# Proteome of the whole left cochlea in healthy guinea pigs (1 to 325 of 1300)

Whole cochleae were dissected from the left ears of healthy guinea pigs, and their proteins were extracted, separated by gel, digested and measured by label-free mass spectrometry. The cochlea is the spiral inner-ear organ that turns sound into nerve signals. Besides the sensory epithelium, it contains the auditory nerve, bone, ligament and a rich blood supply.

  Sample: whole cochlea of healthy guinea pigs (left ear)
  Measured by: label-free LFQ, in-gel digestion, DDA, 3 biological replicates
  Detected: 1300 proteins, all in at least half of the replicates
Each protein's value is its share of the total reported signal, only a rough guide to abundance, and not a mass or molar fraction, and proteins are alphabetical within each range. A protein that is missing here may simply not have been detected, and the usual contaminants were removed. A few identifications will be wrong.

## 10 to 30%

| symbol | name |
| --- | --- |
| Alb | Albumin |
| HBA | Hemoglobin subunit alpha |
| HBB | Hemoglobin subunit beta |

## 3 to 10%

| gene | protein name |
| --- | --- |
| COCH | Cochlin |
| MPZ | Myelin protein P0 (Myelin peripheral protein) (Myelin protein zero) |

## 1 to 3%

| symbol | name |
| --- | --- |
| ACTG1 | Actin gamma 1 |
| CA3 | Carbonic anhydrase (EC 4.2.1.1) |
| Gapdh | Glyceraldehyde-3-phosphate dehydrogenase (EC 1.2.1.12) |

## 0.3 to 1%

| gene | protein name |
| --- | --- |
| A0A286XLS1 | Histone H2B |
| ACTN4 | Alpha-actinin-4 (Non-muscle alpha-actinin 4) |
| AHSG | Alpha-2-HS-glycoprotein |
| ANXA2 | Annexin |
| ANXA5 | Annexin |
| atp1a1 | Sodium/potassium-transporting ATPase subunit alpha |
| ATP5F1A | ATP synthase subunit alpha |
| ATP5F1B | ATP synthase subunit beta (EC 7.1.2.2) |
| CALB2 | Calretinin |
| CLTC | Clathrin heavy chain |
| DPYSL2 | Dihydropyrimidinase-related protein 2 |
| Eno1 | Alpha-enolase (EC 4.2.1.11) (2-phospho-D-glycerate hydro-lyase) (Enolase 1) (Non-neural enolase) |
| GSTM1 | Glutathione S-transferase B |
| H2AC19 | Histone H2A |
| HSPA8 | Heat shock cognate 71 kDa protein (Heat shock 70 kDa protein 8) |
| LDHB | L-lactate dehydrogenase (EC 1.1.1.27) |
| LOC100721922 | Transferrin-like domain-containing protein |
| LOC100733876 | Histone H4 |
| MBP | Myelin basic protein |
| MDH1 | Malate dehydrogenase (EC 1.1.1.37) |
| MDH2 | Malate dehydrogenase (EC 1.1.1.37) |
| PKM | Pyruvate kinase (EC 2.7.1.40) |
| PNP | Purine nucleoside phosphorylase (EC 2.4.2.1) (Inosine-guanosine phosphorylase) |
| PRDX2 | Peroxiredoxin-2 (EC 1.11.1.24) (Thioredoxin-dependent peroxiredoxin 2) |
| SERPINA3K | Serine proteinase inhibitor A3K |
| SPTAN1 | Spectrin alpha, non-erythrocytic 1 |
| TPI1 | Triosephosphate isomerase (EC 5.3.1.1) |
| TUBA1B | Tubulin alpha chain |
| TUBB4B | Tubulin beta chain |
| Vim | Vimentin |

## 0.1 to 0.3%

| gene | protein name |
| --- | --- |
| A0A286XTG3 | Voltage-dependent anion-selective channel protein 1 |
| ACO2 | Aconitate hydratase, mitochondrial (Aconitase) (EC 4.2.1.3) |
| ACTN1 | Alpha-actinin-1 (Alpha-actinin cytoskeletal isoform) (F-actin cross-linking protein) (Non-muscle alpha-actinin-1) |
| AKR1B1 | Aldo-keto reductase family 1 member B1 (EC 1.1.1.21) (EC 1.1.1.300) (Aldehyde reductase) (Aldose reductase) |
| ALDH2 | Aldehyde dehydrogenase, mitochondrial (EC 1.2.1.3) (ALDH class 2) (ALDH-E2) |
| ALDOA | Fructose-bisphosphate aldolase (EC 4.1.2.13) |
| APOA1 | Apolipoprotein A-I |
| C3 | Complement C3 |
| CA1 | Carbonic anhydrase (EC 4.2.1.1) |
| CA2 | Carbonic anhydrase 2 (EC 4.2.1.1) (Carbonate dehydratase II) (Carbonic anhydrase II) (Cyanamide hydratase CA2) |
| CKB | Creatine kinase B-type (EC 2.7.3.2) (Creatine kinase B chain) |
| CKM | Creatine kinase M-type (EC 2.7.3.2) (Creatine kinase M chain) (Creatine phosphokinase M-type) (M-CK) |
| CNP | 2',3'-cyclic-nucleotide 3'-phosphodiesterase (CNP) (CNPase) (EC 3.1.4.37) |
| COL14A1 | Collagen type XIV alpha 1 chain |
| COL6A3 | Collagen type VI alpha 3 chain |
| Cryab | Alpha-crystallin B chain (Alpha(B)-crystallin) |
| CRYM | Ketimine reductase mu-crystallin (EC 1.5.1.25) (NADP-regulated thyroid-hormone-binding protein) |
| DYNC1H1 | Dynein cytoplasmic 1 heavy chain 1 |
| Eef1a1 | Elongation factor 1-alpha |
| EEF2 | Eukaryotic translation elongation factor 2 |
| FLNA | Filamin A |
| GOT1 | Aspartate aminotransferase (EC 2.6.1.1) |
| GOT2 | Aspartate aminotransferase (EC 2.6.1.1) |
| GSN | Gelsolin (ADF) (Actin-depolymerizing factor) |
| Gstm2 | Glutathione S-transferase (EC 2.5.1.18) |
| GSTP1 | Glutathione S-transferase (EC 2.5.1.18) (GST class-pi) |
| H2AZ1 | Histone H2A |
| HRG | Histidine-rich glycoprotein (Histidine-proline-rich glycoprotein) |
| HSP90B1 | Endoplasmin (Heat shock protein 90 kDa beta member 1) |
| Hspa5 | 78 kDa glucose-regulated protein |
| HSPB1 | Heat shock protein beta-1 (Heat shock 27 kDa protein) |
| LMNA | Lamin A/C |
| LOC100733423 | aldehyde dehydrogenase (NAD(+)) |
| LOC100735236 | Histone H3 |
| NEFL | Neurofilament light polypeptide (Neurofilament triplet L protein) |
| Nefm | Neurofilament medium polypeptide (160 kDa neurofilament protein) (Neurofilament 3) (Neurofilament triplet M protein) |
| OCP1 | F-box protein 2 (F-box protein OCP1) |
| P01862 | Ig gamma-2 chain C region |
| PDIA3 | Protein disulfide-isomerase (EC 5.3.4.1) |
| Pebp1 | Phosphatidylethanolamine-binding protein 1 (HCNPpp) |
| PGK1 | Phosphoglycerate kinase (EC 2.7.2.3) |
| PHEX | Phosphate regulating endopeptidase homolog X-linked |
| PLP1 | Myelin proteolipid protein (Lipophilin) |
| Ppia | Peptidyl-prolyl cis-trans isomerase (PPIase) (EC 5.2.1.8) |
| PRDX6 | Peroxiredoxin-6 (EC 1.11.1.27) |
| Q60486 | Alpha-macroglobulin |
| RPS27A/UBB | Ubiquitin-ribosomal protein eS31 fusion protein |
| SLC25A4 | ADP/ATP translocase (ADP,ATP carrier protein) |
| SPTBN1 | Spectrin beta chain |
| TKT | Transketolase (EC 2.2.1.1) |
| TLN1 | Talin 1 |
| TPM3 | Tropomyosin 3 |
| UBA1 | E1 ubiquitin-activating enzyme (EC 6.2.1.45) (Ubiquitin-activating enzyme E1) |
| VCL | Vinculin (Metavinculin) |
| VCP | Transitional endoplasmic reticulum ATPase (EC 3.6.4.6) (15S Mg(2+)-ATPase p97 subunit) (Valosin-containing protein) |
| VDAC2 | Voltage-dependent anion-selective channel protein 2 (Outer mitochondrial membrane protein porin 2) |
| YWHAE | 14-3-3 protein epsilon |
| YWHAZ | 14-3-3 protein zeta/delta |

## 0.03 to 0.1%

| symbol | description |
| --- | --- |
| A0A286XGJ7 | Carbonyl reductase (NADPH) (EC 1.1.1.184) |
| A0A286XX21 | PDZ domain-containing protein |
| A0A286Y5G7 | Heterogeneous nuclear ribonucleoprotein A3 |
| ACAT2 | Acetyl-CoA acetyltransferase 2 |
| AK1 | Adenylate kinase isoenzyme 1 |
| AKR1A1 | Aldo-keto reductase family 1 member A1 (EC 1.1.1.19) (EC 1.1.1.2) (EC 1.1.1.20) (EC 1.1.1.372) (EC 1.1.1.54) (Alcohol dehydrogenase |
| AKR1C1 | Aldo-keto reductase family 1 member C1 |
| ALAD | Delta-aminolevulinic acid dehydratase (EC 4.2.1.24) |
| ALDOC | Fructose-bisphosphate aldolase (EC 4.1.2.13) |
| ANPEP | Aminopeptidase (EC 3.4.11.-) |
| ANXA1 | Annexin A1 |
| ANXA3 | Annexin |
| ANXA6 | Annexin |
| APOD | Apolipoprotein D |
| APOE | Apolipoprotein E |
| ARHGDIA | Rho GDP-dissociation inhibitor 1 (Rho-GDI alpha) |
| ATP1a3 | Sodium/potassium-transporting ATPase subunit alpha |
| ATP1B1 | Sodium/potassium-transporting ATPase subunit beta-1 |
| ATP5B | ATP synthase subunit beta (EC 7.1.2.2) |
| ATP5F1C | ATP synthase subunit gamma |
| ATP5PB | ATP synthase subunit b |
| ATP5PO | ATP synthase subunit O, mitochondrial (ATP synthase peripheral stalk subunit OSCP) (Oligomycin sensitivity conferral protein) |
| BGN | Biglycan |
| BLVRB | Biliverdin reductase B |
| C4 | Complement C4 |
| CALM2 | Calmodulin 1 (Calmodulin 2) (Calmodulin 3) (Calmodulin isoform 3) |
| CAPZA2 | F-actin-capping protein subunit alpha |
| CCT3 | T-complex protein 1 subunit gamma |
| CD9 | Tetraspanin |
| CEACAM16 | CEA cell adhesion molecule 16, tectorial membrane component |
| Cfl1 | Cofilin-1 (Cofilin, non-muscle isoform) |
| CKAP4 | Cytoskeleton associated protein 4 |
| COL12A1 | Collagen type XII alpha 1 chain |
| COL1A1 | Collagen type I alpha 1 chain |
| COL1A2 | Collagen type I alpha 2 chain |
| Col6a1 | VWFA domain-containing protein |
| COL6A2 | Collagen type VI alpha 2 chain |
| CRYZ | Quinone oxidoreductase |
| CSTB | Cystatin-B (Stefin-B) |
| CYB5R3 | NADH-cytochrome b5 reductase (EC 1.6.2.2) |
| Dcn | Decorin |
| DPYSL3 | Dihydropyrimidinase like 3 |
| EEF1A2 | Elongation factor 1-alpha |
| EIF4A2 | ATP-dependent RNA helicase (EC 3.6.4.13) |
| ENO2 | phosphopyruvate hydratase (EC 4.2.1.11) (2-phospho-D-glycerate hydro-lyase) |
| ERP29 | Endoplasmic reticulum resident protein 29 |
| ESD | S-formylglutathione hydrolase (EC 3.1.2.12) |
| FASN | Fatty acid synthase (EC 1.1.1.100) (EC 1.3.1.39) (EC 2.3.1.38) (EC 2.3.1.39) (EC 2.3.1.41) (EC 2.3.1.85) (EC 3.1.2.14) (EC 4.2.1.59) |
| FLNB | Filamin B |
| FMOD | Fibromodulin (Keratan sulfate proteoglycan fibromodulin) |
| FOLH1 | Folate hydrolase 1 |
| GANAB | Glucosidase II alpha subunit |
| GATD3 | Glutamine amidotransferase class 1 domain containing 3 |
| GC | Vitamin D-binding protein (Gc-globulin) (Group-specific component) |
| GDI1 | Rab GDP dissociation inhibitor |
| GJC3 | Gap junction protein |
| GNAI2 | Guanine nucleotide-binding protein G(i) subunit alpha-2 |
| Gnb1 | Guanine nucleotide-binding protein G(I)/G(S)/G(T) subunit beta-1 (Transducin beta chain 1) |
| GPI | Glucose-6-phosphate isomerase (EC 5.3.1.9) |
| GSTM3 | Glutathione S-transferase (EC 2.5.1.18) |
| H0WBX1 | Heat shock protein family A (Hsp70) member 1B |
| HADHA | enoyl-CoA hydratase (EC 4.2.1.17) |
| HK1 | hexokinase (EC 2.7.1.1) |
| HNRNPA2B1 | Heterogeneous nuclear ribonucleoproteins A2/B1 |
| HNRNPM | Heterogeneous nuclear ribonucleoprotein M |
| HSPA9 | Stress-70 protein, mitochondrial (75 kDa glucose-regulated protein) (Heat shock 70 kDa protein 9) |
| HSPD1 | 60 kDa heat shock protein, mitochondrial (EC 5.6.1.7) (60 kDa chaperonin) (Chaperonin 60) (Heat shock protein 60) |
| HSPG2 | Heparan sulfate proteoglycan 2 |
| IDH2 | Isocitrate dehydrogenase |
| IDH3A | Isocitrate dehydrogenase |
| INA | Internexin neuronal intermediate filament protein alpha |
| IQGAP1 | IQ motif containing GTPase activating protein 1 |
| ITIH4 | Inter-alpha-trypsin inhibitor heavy chain 4 |
| KCTD12 | Potassium channel tetramerization domain containing 12 |
| KPNB1 | Karyopherin subunit beta 1 |
| LAMA2 | Laminin subunit alpha 2 |
| LAMC1 | Laminin subunit gamma 1 |
| LDHA | L-lactate dehydrogenase (EC 1.1.1.27) |
| LGALS1 | Galectin |
| LMNB1 | Lamin B1 |
| LOC100726317 | Heterogeneous nuclear ribonucleoprotein K |
| LRP1 | LDL receptor related protein 1 |
| LUM | Lumican |
| MAG | Myelin associated glycoprotein |
| MSN | Moesin (Membrane-organizing extension spike protein) |
| MYH9 | Myosin-9 (Myosin heavy chain 9) (Myosin heavy chain, non-muscle IIa) (Non-muscle myosin heavy chain IIa) |
| MYL1 | Myosin light chain 1/3, skeletal muscle isoform (Myosin light chain alkali 1/2) |
| NDUFA9 | NADH dehydrogenase [ubiquinone] 1 alpha subcomplex subunit 9, mitochondrial (Complex I-39kD) (NADH-ubiquinone oxidoreductase 39 kDa subunit) |
| NDUFS1 | NADH-ubiquinone oxidoreductase 75 kDa subunit, mitochondrial (EC 7.1.1.2) |
| Nefh | IF rod domain-containing protein |
| NID1 | Nidogen 1 |
| NME2 | Nucleoside diphosphate kinase (EC 2.7.4.6) |
| NPEPPS | Aminopeptidase (EC 3.4.11.-) |
| NQO1 | NAD(P)H dehydrogenase [quinone] 1 |
| OGDH | 2-oxoglutarate dehydrogenase complex component E1 |
| OGN | Mimecan (Osteoglycin) |
| P22325 | Alpha-1-antiproteinase S |
| P4HB | Protein disulfide-isomerase (EC 5.3.4.1) |
| Pafah1b2 | 1-alkyl-2-acetylglycerophosphocholine esterase (EC 3.1.1.47) |
| PARK7 | protein deglycase (EC 3.5.1.124) (Maillard deglycase) (Parkinsonism-associated deglycase) (Protein DJ-1) (Protein/nucleic acid deglycase DJ-1) |
| PCYOX1 | Prenylcysteine oxidase 1 (EC 1.8.3.5) |
| PDIA6 | Protein disulfide-isomerase A6 (EC 5.3.4.1) |
| PDXK | Pyridoxal kinase (EC 2.7.1.35) (Pyridoxine kinase) |
| PGAM1 | Phosphoglycerate mutase (EC 5.4.2.11) (EC 5.4.2.4) |
| PGLS | 6-phosphogluconolactonase (6PGL) (EC 3.1.1.31) |
| PGM2 | Phosphoglucomutase 2 |
| PHB1 | Prohibitin |
| PHB2 | Prohibitin |
| PLEC | Plectin |
| PLS3 | Plastin-3 (T-plastin) |
| PRDX1 | Peroxiredoxin-1 (EC 1.11.1.24) |
| PRDX5 | Peroxiredoxin-5 (EC 1.11.1.24) |
| PRELP | Proline and arginine rich end leucine rich repeat protein |
| PTGDS | Prostaglandin-H2 D-isomerase (EC 5.3.99.2) (Glutathione-independent PGD synthase) (Lipocalin-type prostaglandin-D synthase) (Prostaglandin-D2 synthase) |
| PYGB | Alpha-1,4 glucan phosphorylase (EC 2.4.1.1) |
| Q60488 | Murinoglobulin |
| Q80XX5 | Ubiquitin carboxyl-terminal hydrolase (EC 3.4.19.12) |
| Q9WTT1 | Antithrombin-III (Serpin C1) |
| RAB1A | Ras-related protein Rab-1A |
| RAP1A | small monomeric GTPase (EC 3.6.5.2) |
| RARRES1 | Retinoic acid receptor responder 1 |
| RPN1 | Dolichyl-diphosphooligosaccharide--protein glycosyltransferase subunit 1 |
| S100B | Protein S100 (S100 calcium-binding protein) |
| SDHA | Succinate dehydrogenase [ubiquinone] flavoprotein subunit, mitochondrial (EC 1.3.5.1) |
| SELENBP1 | Methanethiol oxidase (MTO) (EC 1.8.3.4) (Selenium-binding protein 1) |
| SERPINA3 | Serpin family A member 3 |
| SERPINB6 | Serpin B6 |
| SERPINF1 | Serpin family F member 1 |
| SERPING1 | Serpin family G member 1 |
| SERPINH1 | Serpin H1 (Collagen-binding protein) |
| SKP1 | S-phase kinase-associated protein 1 |
| SLC12A2 | Solute carrier family 12 member 2 |
| SLC25A12 | Solute carrier family 25 member 12 |
| SLC25A3 | Solute carrier family 25 member 3 (Phosphate carrier protein, mitochondrial) (Phosphate transport protein) |
| SLC25A5 | ADP/ATP translocase (ADP,ATP carrier protein) |
| SLC3A2 | Solute carrier family 3 member 2 |
| SLC4A1 | Anion exchange protein |
| SOD1 | Superoxide dismutase [Cu-Zn] |
| SOD2 | Superoxide dismutase [Mn], mitochondrial |
| TALDO1 | Transaldolase (EC 2.2.1.2) |
| TPM1 | Tropomyosin 1 |
| TTR | Transthyretin |
| TUBB | Tubulin beta chain |
| TUBB2B | Tubulin beta chain |
| UQCRC2 | Ubiquinol-cytochrome c reductase core protein 2 |
| UQCRQ | Cytochrome b-c1 complex subunit 8 (Complex III subunit 8) (Complex III subunit VIII) |
| VAT1 | Vesicle amine transport 1 |
| VPS35 | Vacuolar protein sorting-associated protein 35 |
| WDR1 | WD repeat domain 1 |
| YWHAB | 14-3-3 protein beta/alpha |
| YWHAG | 14-3-3 protein gamma |

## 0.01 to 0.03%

| gene name | description |
| --- | --- |
| A0A286XTB7 | Small ribosomal subunit protein uS3 (EC 4.2.99.18) (40S ribosomal protein S3) |
| ACADSB | Short/branched chain specific acyl-CoA dehydrogenase, mitochondrial |
| ACO1 | Cytoplasmic aconitate hydratase (EC 4.2.1.3) (Citrate hydro-lyase) (Iron-responsive element-binding protein 1) |
| ACSS3 | Acyl-CoA synthetase short-chain family member 3, mitochondrial (EC 6.2.1.1) (EC 6.2.1.17) (Acetate--CoA ligase 3) (Propionate--CoA ligase) |
| AHCY | Adenosylhomocysteinase |
| ALDH7A1 | aldehyde dehydrogenase (NAD(+)) (EC 1.2.1.3) |
| AP2A2 | AP-2 complex subunit alpha |
| APRT | Adenine phosphoribosyltransferase (EC 2.4.2.7) |
| ARF3 | ADP-ribosylation factor |
| ASPA | Aspartoacylase (EC 3.5.1.15) (Aminoacylase-2) |
| ATP1A2 | Sodium/potassium-transporting ATPase subunit alpha |
| ATP2A1 | Calcium-transporting ATPase (EC 7.2.2.10) |
| ATP5PD | ATP synthase subunit d, mitochondrial |
| ATP6V1A | H(+)-transporting two-sector ATPase (EC 7.1.2.2) |
| Cap1 | Adenylyl cyclase-associated protein |
| CAPN2 | Calpain-2 catalytic subunit (EC 3.4.22.53) (Calcium-activated neutral proteinase 2) (Calpain M-type) (Calpain-2 large subunit) (Millimolar-calpain) |
| CAT | Catalase |
| CCT6A | T-complex protein 1 subunit zeta |
| CNDP2 | Cytosolic non-specific dipeptidase (EC 3.4.13.18) (CNDP dipeptidase 2) (Threonyl dipeptidase) |
| COX4I1 | Cytochrome c oxidase subunit 4 |
| CS | Citrate synthase |
| CSRP1 | Cysteine and glycine-rich protein 1 (Cysteine-rich protein 1) |
| CTSD | Cathepsin D (EC 3.4.23.5) |
| CYC1 | Cytochrome c1, heme protein, mitochondrial (EC 7.1.1.8) (Complex III subunit 4) (Complex III subunit IV) (Cytochrome b-c1 complex subunit 4) |
| DDAH1 | dimethylargininase (EC 3.5.3.18) |
| DDAH2 | dimethylargininase (EC 3.5.3.18) |
| DECR1 | 2,4-dienoyl-CoA reductase 1 |
| EPB41L2 | Erythrocyte membrane protein band 4.1 like 2 |
| ETFA | Electron transfer flavoprotein subunit alpha (Alpha-ETF) |
| FSCN1 | Fascin |
| GDI2 | Rab GDP dissociation inhibitor |
| GLUL | Glutamine synthetase (EC 6.3.1.2) |
| H0V4H8 | Heterogeneous nuclear ribonucleoprotein K |
| H0VN93 | Asparagine--tRNA ligase, cytoplasmic (EC 6.1.1.22) (Asparaginyl-tRNA synthetase) |
| H1-2 | H1.2 linker histone, cluster member |
| HADH | 3-hydroxyacyl-CoA dehydrogenase (EC 1.1.1.35) |
| HSD17B10 | Hydroxysteroid 17-beta dehydrogenase 10 |
| HSP90AA1 | Heat shock protein HSP 90-alpha |
| IMMT | MICOS complex subunit MIC60 (Mitofilin) |
| ISYNA1 | Inositol-3-phosphate synthase 1 (EC 5.5.1.4) (Myo-inositol 1-phosphate synthase) |
| ITIH2 | Inter-alpha-trypsin inhibitor heavy chain 2 |
| KLC1 | Kinesin light chain |
| KNG1 | Kininogen 1 |
| LAMB1 | Laminin subunit beta 1 |
| LAP3 | Cytosol aminopeptidase |
| LOC100717598 | glutathione transferase (EC 2.5.1.18) |
| LOC100725326 | Creatine kinase U-type, mitochondrial (EC 2.7.3.2) (Acidic-type mitochondrial creatine kinase) (Ubiquitous mitochondrial creatine kinase) |
| LTA4H | Leukotriene A-4 hydrolase |
| PC | Pyruvate carboxylase (EC 6.4.1.1) |
| PDHB | Pyruvate dehydrogenase E1 component subunit beta (EC 1.2.4.1) |
| PFKM | ATP-dependent 6-phosphofructokinase (ATP-PFK) (Phosphofructokinase) (EC 2.7.1.11) (Phosphohexokinase) |
| PGM1 | Phosphoglucomutase 1 |
| Ppp2r1a | Protein phosphatase 2 scaffold subunit Aalpha |
| PRDX3 | Thioredoxin-dependent peroxide reductase, mitochondrial (EC 1.11.1.24) (Thioredoxin-dependent peroxiredoxin 3) |
| PSMD13 | 26S proteasome non-ATPase regulatory subunit 13 |
| PTBP1 | Polypyrimidine tract-binding protein 1 |
| PTER | Phosphotriesterase-related protein (Parathion hydrolase-related protein) |
| RAB11B | Ras-related protein Rab-11B |
| RAB14 | Ras-related protein Rab-14 |
| RAB5B | RAB5B, member RAS oncogene family |
| RAB7A | Ras-related protein Rab-7a (EC 3.6.5.2) |
| RPN2 | Dolichyl-diphosphooligosaccharide--protein glycosyltransferase subunit 2 (Ribophorin-2) |
| RSU1 | Ras suppressor protein 1 |
| Septin2 | Septin |
| SEPTIN7 | Septin |
| SLC1A3 | Amino acid transporter |
| SLC25A11 | Mitochondrial 2-oxoglutarate/malate carrier protein (Solute carrier family 25 member 11) |
| SPR | Sepiapterin reductase (EC 1.1.1.153) |
| STIP1 | Stress-induced-phosphoprotein 1 (Hsc70/Hsp90-organizing protein) |
| TCP1 | T-complex protein 1 subunit alpha (CCT-alpha) |
| TGFBI | Transforming growth factor-beta-induced protein ig-h3 |
| THBS1 | Thrombospondin 1 |
| TUBB3 | Tubulin beta chain |
| TUBB4A | Tubulin beta chain |
| UQCRC1 | Ubiquinol-cytochrome c reductase core protein 1 |
| USP5 | Ubiquitin carboxyl-terminal hydrolase (EC 3.4.19.12) |
| VDAC3 | Voltage-dependent anion-selective channel protein 3 |
| YWHAQ | 14-3-3 protein theta |

Cochlin, an extracellular matrix protein abundant in the inner ear, ranks near the top, alongside myelin protein P0 and myelin basic protein from the myelinated fibres of the auditory nerve. Calretinin, a calcium-binding protein of cochlear neurons and hair cells, is also prominent, and tectorin alpha of the tectorial membrane is detected at a low level. Haemoglobin and albumin lead the list because the tissue holds blood.